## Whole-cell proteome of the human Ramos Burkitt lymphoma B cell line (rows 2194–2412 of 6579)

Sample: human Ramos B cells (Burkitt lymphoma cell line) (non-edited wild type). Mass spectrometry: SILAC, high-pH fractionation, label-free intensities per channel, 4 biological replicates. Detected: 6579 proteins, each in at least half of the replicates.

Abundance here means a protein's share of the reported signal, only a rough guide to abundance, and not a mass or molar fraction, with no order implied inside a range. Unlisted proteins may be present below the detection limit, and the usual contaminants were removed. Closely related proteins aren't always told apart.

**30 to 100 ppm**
- AAMP – Angio-associated migratory cell protein
- AARS2 – Alanine--tRNA ligase, mitochondrial
- ABHD14B – Putative protein-lysine deacylase ABHD14B
- ABR – Active breakpoint cluster region-related protein
- ACOT2 – Acyl-coenzyme A thioesterase 2, mitochondrial
- ACTR1B – Beta-centractin
- ADAM10 – Disintegrin and metalloproteinase domain-containing protein 10
- ADISSP – Adipose-secreted signaling protein
- ALDH16A1 – Aldehyde dehydrogenase family 16 member A1
- ALDH6A1 – Methylmalonate-semialdehyde/malonate-semialdehyde dehydrogenase [acylating], mitochondrial
- ALOX5AP – Arachidonate 5-lipoxygenase-activating protein
- AMPD2 – AMP deaminase 2
- ANKRD17 – Ankyrin repeat domain-containing protein 17
- APBB1IP – Amyloid beta A4 precursor protein-binding family B member 1-interacting protein
- ARAP1 – Arf-GAP with Rho-GAP domain, ANK repeat and PH domain-containing protein 1
- ASAH1 – Acid ceramidase
- ASH2L – Set1/Ash2 histone methyltransferase complex subunit ASH2
- ATG4B – Cysteine protease ATG4B
- ATP2B1 – Plasma membrane calcium-transporting ATPase 1
- AVL9 – Late secretory pathway protein AVL9 homolog
- BCL2L1 – Bcl-2-like protein 1
- BET1 – BET1 homolog
- CAMK4 – Calcium/calmodulin-dependent protein kinase type IV
- CARMIL1 – F-actin-uncapping protein LRRC16A
- CCDC86 – Coiled-coil domain-containing protein 86
- CCDC88B – Coiled-coil domain-containing protein 88B
- CDK9 – Cyclin-dependent kinase 9
- CHMP2A – Charged multivesicular body protein 2a
- CHUK – Inhibitor of nuclear factor kappa-B kinase subunit alpha
- CIAO2B – Cytosolic iron-sulfur assembly component 2B
- CIP2A – Protein CIP2A
- CLEC16A – Protein CLEC16A
- CLNS1A – Methylosome subunit pICln
- CLTB – Clathrin light chain B
- CMAS – N-acylneuraminate cytidylyltransferase
- CNBP – CCHC-type zinc finger nucleic acid binding protein
- CNOT2 – CCR4-NOT transcription complex subunit 2
- CNOT6L – CCR4-NOT transcription complex subunit 6-like
- CNOT9 – CCR4-NOT transcription complex subunit 9
- COBLL1 – Cordon-bleu protein-like 1
- COG4 – Conserved oligomeric Golgi complex subunit 4
- COX17 – Cytochrome c oxidase copper chaperone
- COX6B1 – Cytochrome c oxidase subunit 6B1
- CRLF3 – Cytokine receptor-like factor 3
- CUTC – Copper homeostasis protein cutC homolog
- CWC15 – Spliceosome-associated protein CWC15 homolog
- DCPS – m7GpppX diphosphatase
- DCTN3 – Dynactin subunit 3
- DDX51 – ATP-dependent RNA helicase DDX51
- DENR – Density-regulated protein
- DHRS7 – Dehydrogenase/reductase SDR family member 7
- DPH5 – Diphthine methyl ester synthase
- DR1 – Protein Dr1
- DUS3L – tRNA-dihydrouridine(47) synthase [NAD(P)(+)]-like
- EBP – 3-beta-hydroxysteroid-Delta(8),Delta(7)-isomerase
- ESF1 – ESF1 homolog
- EXOSC7 – Exosome complex component RRP42
- FASTKD2 – FAST kinase domain-containing protein 2, mitochondrial
- FHOD1 – FH1/FH2 domain-containing protein 1
- FKBP8 – Peptidyl-prolyl cis-trans isomerase FKBP8
- FOXK1 – Forkhead box protein K1
- FTH1 – Ferritin heavy chain
- GAK – Cyclin-G-associated kinase
- GALK2 – N-acetylgalactosamine kinase
- GLMN – Glomulin
- GMPPA – Mannose-1-phosphate guanylyltransferase regulatory subunit alpha
- GNAS – Guanine nucleotide-binding protein G(s) subunit alpha isoforms short
- GNG5 – Guanine nucleotide-binding protein G(I)/G(S)/G(O) subunit gamma-5
- GON7 – EKC/KEOPS complex subunit GON7
- GOSR1 – Golgi SNAP receptor complex member 1
- GSK3B – Glycogen synthase kinase-3 beta
- GSTK1 – Glutathione S-transferase kappa 1
- GTF2E1 – General transcription factor IIE subunit 1
- GTF2E2 – Transcription initiation factor IIE subunit beta
- HEATR3 – HEAT repeat-containing protein 3
- HEATR5B – HEAT repeat-containing protein 5B
- HELLS – Lymphoid-specific helicase
- HS2ST1 – Heparan sulfate 2-O-sulfotransferase 1
- HTRA2 – Serine protease HTRA2, mitochondrial
- IAH1 – Isoamyl acetate-hydrolyzing esterase 1 homolog
- IFI35 – Interferon-induced 35 kDa protein
- IKBIP – Inhibitor of nuclear factor kappa-B kinase-interacting protein
- IKZF1 – DNA-binding protein Ikaros
- IMP3 – U3 small nucleolar ribonucleoprotein protein IMP3
- INPP5B – Type II inositol 1,4,5-trisphosphate 5-phosphatase
- INTS1 – Integrator complex subunit 1
- IPO11 – Importin-11
- JPT2 – Jupiter microtubule associated homolog 2
- KIF22 – Kinesin-like protein KIF22
- KIF3A – Kinesin-like protein KIF3A
- KPNA6 – Importin subunit alpha-7
- KRR1 – KRR1 small subunit processome component homolog
- LAMP2 – Lysosome-associated membrane glycoprotein 2
- LANCL1 – Glutathione S-transferase LANCL1
- LLPH – Protein LLP homolog
- LSM3 – U6 snRNA-associated Sm-like protein LSm3
- LSM7 – U6 snRNA-associated Sm-like protein LSm7
- LYN – Tyrosine-protein kinase Lyn
- MAD2L1 – Mitotic spindle assembly checkpoint protein MAD2A
- MAIP1 – m-AAA protease-interacting protein 1, mitochondrial
- MAP1LC3B/MAP1LC3B2 – Microtubule-associated protein 1 light chain 3 beta
- MAP1S – Microtubule-associated protein 1S
- MCAT – Malonyl-CoA-acyl carrier protein transacylase, mitochondrial
- MEPCE – 7SK snRNA methylphosphate capping enzyme
- MIA2 – Melanoma inhibitory activity protein 2
- MMAB – Corrinoid adenosyltransferase MMAB
- MON2 – Protein MON2 homolog
- MRPL22 – Large ribosomal subunit protein uL22m
- MRPL40 – Large ribosomal subunit protein mL40
- MRPL50 – Large ribosomal subunit protein mL50
- MRPL9 – Large ribosomal subunit protein bL9m
- MRPS2 – Small ribosomal subunit protein uS2m
- MRPS25 – Small ribosomal subunit protein mS25
- MRPS34 – Small ribosomal subunit protein mS34
- MYEF2 – Myelin expression factor 2
- MYO5A – Unconventional myosin-Va
- NBAS – NBAS subunit of NRZ tethering complex
- NBN – Nibrin
- NCEH1 – Neutral cholesterol ester hydrolase 1
- NDUFAF2 – NADH dehydrogenase [ubiquinone] 1 alpha subcomplex assembly factor 2
- NDUFB6 – NADH dehydrogenase [ubiquinone] 1 beta subcomplex subunit 6
- NDUFS6 – NADH dehydrogenase [ubiquinone] iron-sulfur protein 6, mitochondrial
- NDUFS7 – NADH dehydrogenase [ubiquinone] iron-sulfur protein 7, mitochondrial
- NEDD8 – Ubiquitin-like protein NEDD8
- NFS1 – Cysteine desulfurase
- NFU1 – NFU1 iron-sulfur cluster scaffold homolog, mitochondrial
- NGDN – Neuroguidin
- NOP53 – Ribosome biogenesis protein NOP53
- NOP9 – Nucleolar protein 9
- NOSIP – Nitric oxide synthase-interacting protein
- NUDCD2 – NudC domain-containing protein 2
- NUDT19 – Acyl-coenzyme A diphosphatase NUDT19
- NUP35 – Nucleoporin NUP35
- ORC2 – Origin recognition complex subunit 2
- OS9 – Protein OS-9
- PALM2AKAP2 – PALM2-AKAP2 fusion protein
- PCM1 – Pericentriolar material 1 protein
- PCYT1A – Choline-phosphate cytidylyltransferase A
- PELO – Protein pelota homolog
- PIK3C3 – Phosphatidylinositol 3-kinase catalytic subunit type 3
- PITHD1 – PITH domain-containing protein 1
- PITPNA – Phosphatidylinositol transfer protein alpha isoform
- PLCG1 – 1-phosphatidylinositol 4,5-bisphosphate phosphodiesterase gamma-1
- POLE3 – DNA polymerase epsilon subunit 3
- POLR1D – DNA-directed RNA polymerases I and III subunit RPAC2
- POLR3B – DNA-directed RNA polymerase III subunit RPC2
- PPM1A – Protein phosphatase 1A
- PPP1CC – Serine/threonine-protein phosphatase PP1-gamma catalytic subunit
- PPP1R18 – Phostensin
- PPP2R5C – Serine/threonine-protein phosphatase 2A 56 kDa regulatory subunit gamma isoform
- PPP4R3A – Serine/threonine-protein phosphatase 4 regulatory subunit 3A
- PPT1 – Palmitoyl-protein thioesterase 1
- PRIM2 – DNA primase large subunit
- PRKAA1 – 5'-AMP-activated protein kinase catalytic subunit alpha-1
- PSMF1 – Proteasome inhibitor PI31 subunit
- PSMG2 – Proteasome assembly chaperone 2
- PTP4A2 – Protein tyrosine phosphatase type IVA 2
- PTPN1 – Tyrosine-protein phosphatase non-receptor type 1
- PTPN23 – Tyrosine-protein phosphatase non-receptor type 23
- PURA – Transcriptional activator protein Pur-alpha
- PYM1 – Partner of Y14 and mago
- RAB18 – Ras-related protein Rab-18
- RAB5A – Ras-related protein Rab-5A
- RABGGTA – Geranylgeranyl transferase type-2 subunit alpha
- RAP2C – Ras-related protein Rap-2c
- RBM19 – Probable RNA-binding protein 19
- RBX1 – E3 ubiquitin-protein ligase RBX1
- RCL1 – RNA 3'-terminal phosphate cyclase-like protein
- REEP5 – Receptor expression-enhancing protein 5
- REPS1 – RalBP1-associated Eps domain-containing protein 1
- RSBN1L – Lysine-specific demethylase RSBN1L
- RSU1 – Ras suppressor protein 1
- S100A4 – Protein S100-A4
- SCML2 – Sex comb on midleg-like protein 2
- SCO1 – Protein SCO1 homolog, mitochondrial
- SCYL2 – SCY1-like protein 2
- SEC24B – Protein transport protein Sec24B
- SEC62 – Translocation protein SEC62
- SH2D1A – SH2 domain-containing protein 1A
- SLC25A1 – Tricarboxylate transport protein, mitochondrial
- SLC7A5 – Large neutral amino acids transporter small subunit 1
- SMARCB1 – SWI/SNF-related matrix-associated actin-dependent regulator of chromatin subfamily B member 1
- SMC5 – Structural maintenance of chromosomes protein 5
- SMNDC1 – Survival of motor neuron-related-splicing factor 30
- SNRPC – U1 small nuclear ribonucleoprotein C
- SPR – Sepiapterin reductase
- SQSTM1 – Sequestosome-1
- STAP1 – Signal-transducing adaptor protein 1
- STAT2 – Signal transducer and activator of transcription 2
- STAU1 – Double-stranded RNA-binding protein Staufen homolog 1
- STXBP2 – Syntaxin-binding protein 2
- SUGP2 – SURP and G-patch domain-containing protein 2
- SYAP1 – Synapse-associated protein 1
- TANK – TRAF family member-associated NF-kappa-B activator
- TAP2 – Antigen peptide transporter 2
- TBC1D15 – TBC1 domain family member 15
- TBC1D5 – TBC1 domain family member 5
- TMED4 – Transmembrane emp24 domain-containing protein 4
- TMED5 – Transmembrane emp24 domain-containing protein 5
- TMEM43 – Transmembrane protein 43
- TMT1A – Thiol S-methyltransferase TMT1A
- TOMM6 – Mitochondrial import receptor subunit TOM6 homolog
- TRAPPC3 – Trafficking protein particle complex subunit 3
- TRMT1L – tRNA (guanine(27)-N(2))-dimethyltransferase
- TUBGCP3 – Gamma-tubulin complex component 3
- TXLNG – Gamma-taxilin
- UBE4A – Ubiquitin conjugation factor E4 A
- UQCRH – Cytochrome b-c1 complex subunit 6, mitochondrial
- USP11 – Ubiquitin carboxyl-terminal hydrolase 11
- VPS16 – Vacuolar protein sorting-associated protein 16 homolog
- VPS33A – Vacuolar protein sorting-associated protein 33A
- VPS45 – Vacuolar protein sorting-associated protein 45
- VPS4A – Vacuolar protein sorting-associated protein 4A
- WBP2 – WW domain-binding protein 2
- WDR33 – pre-mRNA 3' end processing protein WDR33
- WIPF1 – WAS/WASL-interacting protein family member 1
- XRCC1 – DNA repair protein XRCC1
- ZNF598 – E3 ubiquitin-protein ligase ZNF598
- ZNF622 – Cytoplasmic 60S subunit biogenesis factor ZNF622